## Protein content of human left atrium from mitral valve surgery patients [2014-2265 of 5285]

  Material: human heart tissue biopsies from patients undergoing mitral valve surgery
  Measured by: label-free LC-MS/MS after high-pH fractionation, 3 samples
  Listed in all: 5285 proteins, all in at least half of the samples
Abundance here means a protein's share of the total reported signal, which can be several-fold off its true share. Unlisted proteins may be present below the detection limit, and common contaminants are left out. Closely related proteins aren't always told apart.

| rank | gene | protein | amount (ppm) |
| --- | --- | --- | --- |
| 2014 | TBC1D4 | TBC1 domain family member 4 | 26 |
| 2015 | COQ10A | Coenzyme Q-binding protein COQ10 homolog A, mitochondrial | 26 |
| 2016 | HRAS | GTPase HRas | 26 |
| 2017 | MRPS17 | Small ribosomal subunit protein uS17m | 26 |
| 2018 | NIF3L1 | NIF3-like protein 1 | 26 |
| 2019 | MARCKS | Myristoylated alanine-rich C-kinase substrate | 26 |
| 2020 | ETFRF1 | Electron transfer flavoprotein regulatory factor 1 | 26 |
| 2021 | SH3GLB2 | Endophilin-B2 | 26 |
| 2022 | IRGQ | Immunity-related GTPase family Q protein | 26 |
| 2023 | STUB1 | E3 ubiquitin-protein ligase CHIP | 26 |
| 2024 | RBX1 | E3 ubiquitin-protein ligase RBX1 | 26 |
| 2025 | WNK2 | Serine/threonine-protein kinase WNK2 | 26 |
| 2026 | G3BP1 | Ras GTPase-activating protein-binding protein 1 | 26 |
| 2027 | SF3B3 | Splicing factor 3B subunit 3 | 26 |
| 2028 | EXOC7 | Exocyst complex component 7 | 26 |
| 2029 | CD151 | CD151 antigen | 26 |
| 2030 | FAF2 | FAS-associated factor 2 | 26 |
| 2031 | DHRS7 | Dehydrogenase/reductase SDR family member 7 | 26 |
| 2032 | SULT1A2 | Sulfotransferase 1A2 | 26 |
| 2033 | THOP1 | Thimet oligopeptidase | 25 |
| 2034 | NPTN | Neuroplastin | 25 |
| 2035 | BLMH | Bleomycin hydrolase | 25 |
| 2036 | CYGB | Cytoglobin | 25 |
| 2037 | IPO7 | Importin-7 | 25 |
| 2038 | UBE3A | ubiquitin protein ligase E3A | 25 |
| 2039 | UBQLN2 | Ubiquilin-2 | 25 |
| 2040 | RHOG | Rho-related GTP-binding protein RhoG | 25 |
| 2041 | CMAS | N-acylneuraminate cytidylyltransferase | 25 |
| 2042 | PPP2CA | Serine/threonine-protein phosphatase 2A catalytic subunit alpha isoform | 25 |
| 2043 | NAPRT | Nicotinate phosphoribosyltransferase | 25 |
| 2044 | RABEP1 | Rab GTPase-binding effector protein 1 | 25 |
| 2045 | RALB | Ras-related protein Ral-B | 25 |
| 2046 | RPL23 | Large ribosomal subunit protein uL14 | 25 |
| 2047 | OGT | UDP-N-acetylglucosamine--peptide N-acetylglucosaminyltransferase 110 kDa subunit | 25 |
| 2048 | C12orf57 | Protein C10 | 25 |
| 2049 | PRPSAP2 | Phosphoribosyl pyrophosphate synthase-associated protein 2 | 25 |
| 2050 | GMPR | GMP reductase 1 | 25 |
| 2051 | PGM3 | Phosphoacetylglucosamine mutase | 25 |
| 2052 | VSNL1 | Visinin-like protein 1 | 25 |
| 2053 | NME3 | Nucleoside diphosphate kinase 3 | 25 |
| 2054 | MTIF3 | Translation initiation factor IF-3, mitochondrial | 25 |
| 2055 | SF1 | Splicing factor 1 | 25 |
| 2056 | BZW1 | eIF5-mimic protein 2 | 25 |
| 2057 | PTMA | Prothymosin alpha | 25 |
| 2058 | CYB5B | Cytochrome b5 type B | 25 |
| 2059 | EIF4A3 | eukaryotic translation initiation factor 4A3 | 25 |
| 2060 | OAT | Ornithine aminotransferase, mitochondrial | 25 |
| 2061 | GCSH | Glycine cleavage system H protein, mitochondrial | 25 |
| 2062 | LAMTOR1 | Ragulator complex protein LAMTOR1 | 25 |
| 2063 | TMED9 | Transmembrane emp24 domain-containing protein 9 | 25 |
| 2064 | PERM1 | PGC-1 and ERR-induced regulator in muscle protein 1 | 25 |
| 2065 | DNAJC7 | DnaJ homolog subfamily C member 7 | 25 |
| 2066 | ERO1A | ERO1-like protein alpha | 25 |
| 2067 | HNRNPH2 | Heterogeneous nuclear ribonucleoprotein H2 | 25 |
| 2068 | CCDC127 | Coiled-coil domain-containing protein 127 | 25 |
| 2069 | CORO7 | Coronin-7 | 25 |
| 2070 | CLIC2 | Chloride intracellular channel protein 2 | 24 |
| 2071 | PLVAP | Plasmalemma vesicle-associated protein | 24 |
| 2072 | PTX3 | Pentraxin-related protein PTX3 | 24 |
| 2073 | MTDH | Protein LYRIC | 24 |
| 2074 | EIF4E | Eukaryotic translation initiation factor 4E | 24 |
| 2075 | MRPS28 | Small ribosomal subunit protein bS1m | 24 |
| 2076 | PPID | Peptidyl-prolyl cis-trans isomerase D | 24 |
| 2077 | NDUFAF1 | Complex I intermediate-associated protein 30, mitochondrial | 24 |
| 2078 | SRP72 | signal recognition particle 72kDa | 24 |
| 2079 | COA4 | Cytochrome c oxidase assembly factor 4 homolog, mitochondrial | 24 |
| 2080 | SEC13 | Protein SEC13 homolog | 24 |
| 2081 | THRAP3 | Thyroid hormone receptor-associated protein 3 | 24 |
| 2082 | CSDC2 | Cold shock domain-containing protein C2 | 24 |
| 2083 | CAMK1D | Calcium/calmodulin-dependent protein kinase type 1D | 24 |
| 2084 | GPNMB | Transmembrane glycoprotein NMB | 24 |
| 2085 | ELAVL1 | ELAV-like protein 1 | 24 |
| 2086 | STK24 | Serine/threonine-protein kinase 24 | 24 |
| 2087 | PIP4K2B | Phosphatidylinositol 5-phosphate 4-kinase type-2 beta | 24 |
| 2088 | FKBP5 | Peptidyl-prolyl cis-trans isomerase FKBP5 | 24 |
| 2089 | UBE2I | SUMO-conjugating enzyme UBC9 | 24 |
| 2090 | ARIH1 | E3 ubiquitin-protein ligase ARIH1 | 24 |
| 2091 | BAG6 | BCL2-associated athanogene 6 | 24 |
| 2092 | FLII | Protein flightless-1 homolog | 24 |
| 2093 | SF3B2 | Splicing factor 3B subunit 2 | 24 |
| 2094 | MTR | Methionine synthase | 24 |
| 2095 | ARL8A | ADP-ribosylation factor-like protein 8A | 24 |
| 2096 | ACAT2 | Acetyl-CoA acetyltransferase, cytosolic | 24 |
| 2097 | CCAR1 | Cell division cycle and apoptosis regulator protein 1 | 24 |
| 2098 | NDUFAF7 | Protein arginine methyltransferase NDUFAF7, mitochondrial | 24 |
| 2099 | RPS27L | Ribosomal protein eS27-like | 24 |
| 2100 | SLC44A2 | Choline transporter-like protein 2 | 24 |
| 2101 | ASPN | Asporin | 24 |
| 2102 | EXOC5 | Exocyst complex component 5 | 24 |
| 2103 | C8orf82 | UPF0598 protein C8orf82 | 24 |
| 2104 | MRPS2 | Small ribosomal subunit protein uS2m | 24 |
| 2105 | C7orf55-LUC7L2 | LUC7-like 2 (S. cerevisiae) | 24 |
| 2106 | SNRNP200 | U5 small nuclear ribonucleoprotein 200 kDa helicase | 24 |
| 2107 | MGST3 | Glutathione S-transferase 3, mitochondrial | 24 |
| 2108 | MRPL4 | Large ribosomal subunit protein uL4m | 24 |
| 2109 | ADPRS | ADP-ribosylhydrolase ARH3 | 24 |
| 2110 | RABGGTA | Geranylgeranyl transferase type-2 subunit alpha | 24 |
| 2111 | CHDH | Choline dehydrogenase, mitochondrial | 24 |
| 2112 | HNRNPA0 | Heterogeneous nuclear ribonucleoprotein A0 | 24 |
| 2113 | CCDC51 | Mitochondrial potassium channel | 23 |
| 2114 | CACNA2D2 | Voltage-dependent calcium channel subunit alpha-2/delta-2 | 23 |
| 2115 | ITSN1 | Intersectin-1 | 23 |
| 2116 | EXOC2 | Exocyst complex component 2 | 23 |
| 2117 | TMEM109 | Voltage-gated monoatomic cation channel TMEM109 | 23 |
| 2118 | AC036214.3 | Tumor protein D52 | 23 |
| 2119 | IRAG1 | Inositol 1,4,5-triphosphate receptor associated 1 | 23 |
| 2120 | CCDC47 | PAT complex subunit CCDC47 | 23 |
| 2121 | NUDT19 | Acyl-coenzyme A diphosphatase NUDT19 | 23 |
| 2122 | AIP | AH receptor-interacting protein | 23 |
| 2123 | GMPR2 | guanosine monophosphate reductase 2 | 23 |
| 2124 | TXNDC12 | Thioredoxin domain-containing protein 12 | 23 |
| 2125 | UBXN6 | UBX domain-containing protein 6 | 23 |
| 2126 | CDC42BPB | Serine/threonine-protein kinase MRCK beta | 23 |
| 2127 | NRBP1 | Nuclear receptor-binding protein | 23 |
| 2128 | MRPS16 | Small ribosomal subunit protein bS16m | 23 |
| 2129 | VLDLR | Very low-density lipoprotein receptor | 23 |
| 2130 | NENF | Neudesin | 23 |
| 2131 | VPS13A | Intermembrane lipid transfer protein VPS13A | 23 |
| 2132 | CRK | Adapter molecule crk | 23 |
| 2133 | TNS2 | Tensin-2 | 23 |
| 2134 | NXF1 | Nuclear RNA export factor 1 | 23 |
| 2135 | LSS | Lanosterol synthase | 23 |
| 2136 | UBA5 | Ubiquitin-like modifier-activating enzyme 5 | 23 |
| 2137 | PON2 | Serum paraoxonase/arylesterase 2 | 23 |
| 2138 | RAB3GAP1 | Rab3 GTPase-activating protein catalytic subunit | 23 |
| 2139 | HNMT | Histamine N-methyltransferase | 23 |
| 2140 | HCFC1 | Host cell factor 1 | 23 |
| 2141 | EIF3E | Eukaryotic translation initiation factor 3 subunit E | 23 |
| 2142 | UBAP2L | Ubiquitin-associated protein 2-like | 23 |
| 2143 | MARS2 | Methionine--tRNA ligase, mitochondrial | 23 |
| 2144 | TBRG4 | FAST kinase domain-containing protein 4 | 23 |
| 2145 | CD14 | Monocyte differentiation antigen CD14 | 23 |
| 2146 | MIA3 | Transport and Golgi organization protein 1 homolog | 23 |
| 2147 | UAP1L1 | UDP-N-acetylhexosamine pyrophosphorylase-like protein 1 | 23 |
| 2148 | EIF5AL1 | Eukaryotic translation initiation factor 5A-1-like | 23 |
| 2149 | FTL | Ferritin light chain | 23 |
| 2150 | LBP | Lipopolysaccharide-binding protein | 23 |
| 2151 | PPCS | Phosphopantothenate--cysteine ligase | 23 |
| 2152 | RBPMS | RNA-binding protein with multiple splicing | 23 |
| 2153 | RPS6KA3 | Ribosomal protein S6 kinase alpha-3 | 23 |
| 2154 | CYRIB | CYFIP-related Rac1 interactor B | 23 |
| 2155 | INPP5A | Inositol polyphosphate-5-phosphatase A | 23 |
| 2156 | MRPS33 | Small ribosomal subunit protein mS33 | 23 |
| 2157 | TUBB2A | Tubulin beta-2A chain | 23 |
| 2158 | SF3A1 | Splicing factor 3A subunit 1 | 23 |
| 2159 | HTRA2 | Serine protease HTRA2, mitochondrial | 23 |
| 2160 | GMPPB | Mannose-1-phosphate guanylyltransferase catalytic subunit beta | 23 |
| 2161 | CCDC22 | Coiled-coil domain-containing protein 22 | 23 |
| 2162 | IST1 | IST1 homolog | 23 |
| 2163 | PYURF | Protein preY, mitochondrial | 23 |
| 2164 | TRIP10 | Cdc42-interacting protein 4 | 23 |
| 2165 | HNRNPAB | Heterogeneous nuclear ribonucleoprotein A/B | 23 |
| 2166 | CHCHD10 | Coiled-coil-helix-coiled-coil-helix domain-containing protein 10, mitochondrial | 22 |
| 2167 | PRKAA1 | 5'-AMP-activated protein kinase catalytic subunit alpha-1 | 22 |
| 2168 | ATP1B3 | Sodium/potassium-transporting ATPase subunit beta-3 | 22 |
| 2169 | CHCHD4 | Mitochondrial intermembrane space import and assembly protein 40 | 22 |
| 2170 | NASP | Nuclear autoantigenic sperm protein | 22 |
| 2171 | STAT5A | Signal transducer and activator of transcription 5A | 22 |
| 2172 | MRC2 | C-type mannose receptor 2 | 22 |
| 2173 | MRPL28 | Large ribosomal subunit protein bL28m | 22 |
| 2174 | LRRC17 | Leucine-rich repeat-containing protein 17 | 22 |
| 2175 | GRSF1 | G-rich sequence factor 1 | 22 |
| 2176 | ALYREF | Aly/REF export factor | 22 |
| 2177 | TTC1 | Tetratricopeptide repeat protein 1 | 22 |
| 2178 | HAPLN1 | Hyaluronan and proteoglycan link protein 1 | 22 |
| 2179 | NPEPL1 | Probable aminopeptidase NPEPL1 | 22 |
| 2180 | PPP2R5A | Serine/threonine-protein phosphatase 2A 56 kDa regulatory subunit alpha isoform | 22 |
| 2181 | UBE2D3 | Ubiquitin-conjugating enzyme E2 D3 | 22 |
| 2182 | SAE1 | SUMO-activating enzyme subunit 1 | 22 |
| 2183 | MMRN2 | Multimerin-2 | 22 |
| 2184 | FAM98B | Protein FAM98B | 22 |
| 2185 | CSK | Tyrosine-protein kinase CSK | 22 |
| 2186 | UBE2O | (E3-independent) E2 ubiquitin-conjugating enzyme | 22 |
| 2187 | LNPEP | Leucyl-cystinyl aminopeptidase | 22 |
| 2188 | HLA-C | HLA class I histocompatibility antigen, C alpha chain | 22 |
| 2189 | PRPF8 | Pre-mRNA-processing-splicing factor 8 | 22 |
| 2190 | CRADD | Death domain-containing protein CRADD | 22 |
| 2191 | DCTN4 | Dynactin subunit 4 | 22 |
| 2192 | SNRPD3 | Small nuclear ribonucleoprotein Sm D3 | 22 |
| 2193 | SIRT2 | NAD-dependent protein deacetylase sirtuin-2 | 22 |
| 2194 | UBE2D1 | Ubiquitin-conjugating enzyme E2 D1 | 22 |
| 2195 | ATP8A2 | Phospholipid-transporting ATPase IB | 22 |
| 2196 | USP9X | Ubiquitin carboxyl-terminal hydrolase 9X | 22 |
| 2197 | VPS45 | vacuolar protein sorting 45 homolog (S. cerevisiae) | 22 |
| 2198 | ADI1 | Acireductone dioxygenase | 22 |
| 2199 | MPP1 | 55 kDa erythrocyte membrane protein | 22 |
| 2200 | MMAA | methylmalonic aciduria (cobalamin deficiency) cblA type | 22 |
| 2201 | DHX15 | ATP-dependent RNA helicase DHX15 | 22 |
| 2202 | EIF1AX | Eukaryotic translation initiation factor 1A, X-chromosomal | 22 |
| 2203 | ACOX1 | Peroxisomal acyl-coenzyme A oxidase 1 | 22 |
| 2204 | ADAR | Double-stranded RNA-specific adenosine deaminase | 22 |
| 2205 | RAP1B | Ras-related protein Rap-1b | 22 |
| 2206 | THNSL1 | Threonine synthase-like 1 | 22 |
| 2207 | HSPA4L | Heat shock 70 kDa protein 4L | 22 |
| 2208 | MAPKAPK2 | MAP kinase-activated protein kinase 2 | 22 |
| 2209 | SPARC | SPARC | 22 |
| 2210 | ARRB1 | Beta-arrestin-1 | 22 |
| 2211 | GORASP2 | Golgi reassembly-stacking protein 2 | 22 |
| 2212 | TOMM6 | Mitochondrial import receptor subunit TOM6 homolog | 21 |
| 2213 | DHRS11 | Dehydrogenase/reductase SDR family member 11 | 21 |
| 2214 | SF3B1 | Splicing factor 3B subunit 1 | 21 |
| 2215 | DAZAP1 | DAZ-associated protein 1 | 21 |
| 2216 | SRSF7 | Serine/arginine-rich splicing factor 7 | 21 |
| 2217 | PPM1F | Protein phosphatase 1F | 21 |
| 2218 | CCDC93 | Coiled-coil domain-containing protein 93 | 21 |
| 2219 | CAMK2G | calcium/calmodulin-dependent protein kinase II gamma | 21 |
| 2220 | PSMF1 | Proteasome inhibitor PI31 subunit | 21 |
| 2221 | POGLUT3 | Protein O-glucosyltransferase 3 | 21 |
| 2222 | PLCD1 | 1-phosphatidylinositol 4,5-bisphosphate phosphodiesterase delta-1 | 21 |
| 2223 | LIN7C | Protein lin-7 homolog C | 21 |
| 2224 | COA6 | Cytochrome c oxidase assembly factor 6 homolog | 21 |
| 2225 | PDXP | Chronophin | 21 |
| 2226 | FARP1 | FERM, RhoGEF (ARHGEF) and pleckstrin domain protein 1 (chondrocyte-derived) | 21 |
| 2227 | MRPL11 | Large ribosomal subunit protein uL11m | 21 |
| 2228 | SUPV3L1 | ATP-dependent RNA helicase SUPV3L1, mitochondrial | 21 |
| 2229 | CUL2 | cullin 2 | 21 |
| 2230 | ACSF3 | Malonate--CoA ligase ACSF3, mitochondrial | 21 |
| 2231 | MRPS10 | Small ribosomal subunit protein uS10m | 21 |
| 2232 | SNRNP70 | U1 small nuclear ribonucleoprotein 70 kDa | 21 |
| 2233 | GOLGB1 | Golgin subfamily B member 1 | 21 |
| 2234 | SRM | Spermidine synthase | 21 |
| 2235 | UBL4A | Ubiquitin-like protein 4A | 21 |
| 2236 | SYNE2 | Nesprin-2 | 21 |
| 2237 | FBXO40 | F-box only protein 40 | 21 |
| 2238 | ITGA9 | Integrin alpha-9 | 21 |
| 2239 | HMBS | hydroxymethylbilane synthase | 21 |
| 2240 | CCDC6 | Coiled-coil domain-containing protein 6 | 21 |
| 2241 | ITPR1 | inositol 1,4,5-trisphosphate receptor, type 1 | 21 |
| 2242 | PCK2 | Phosphoenolpyruvate carboxykinase [GTP], mitochondrial | 21 |
| 2243 | DNAJC19 | Mitochondrial import inner membrane translocase subunit TIM14 | 21 |
| 2244 | PDE1C | phosphodiesterase 1C, calmodulin-dependent 70kDa | 21 |
| 2245 | STING1 | Stimulator of interferon genes protein | 21 |
| 2246 | CYFIP1 | Cytoplasmic FMR1-interacting protein 1 | 21 |
| 2247 | COMTD1 | Catechol O-methyltransferase domain-containing protein 1 | 21 |
| 2248 | EXOC8 | Exocyst complex component 8 | 21 |
| 2249 | RFTN1 | Raftlin | 21 |
| 2250 | TMPO | Lamina-associated polypeptide 2, isoform alpha | 21 |
| 2251 | METAP1 | Methionine aminopeptidase 1 | 21 |
| 2252 | MRPS15 | Small ribosomal subunit protein uS15m | 21 |
| 2253 | RPL38 | Large ribosomal subunit protein eL38 | 21 |
| 2254 | DUT | Deoxyuridine 5'-triphosphate nucleotidohydrolase, mitochondrial | 21 |
| 2255 | DCAF8 | DDB1- and CUL4-associated factor 8 | 21 |
| 2256 | SPCS2 | Signal peptidase complex subunit 2 | 21 |
| 2257 | SERPINE2 | Glia-derived nexin | 21 |
| 2258 | GCLC | glutamate-cysteine ligase, catalytic subunit | 21 |
| 2259 | SKIC3 | Superkiller complex protein 3 | 21 |
| 2260 | MRRF | Ribosome-recycling factor, mitochondrial | 21 |
| 2261 | AS3MT | Arsenite methyltransferase | 21 |
| 2262 | DDI2 | Protein DDI1 homolog 2 | 21 |
| 2263 | CARHSP1 | Calcium-regulated heat-stable protein 1 | 21 |
| 2264 | GOLGA3 | Golgin subfamily A member 3 | 21 |
| 2265 | LCMT1 | Leucine carboxyl methyltransferase 1 | 21 |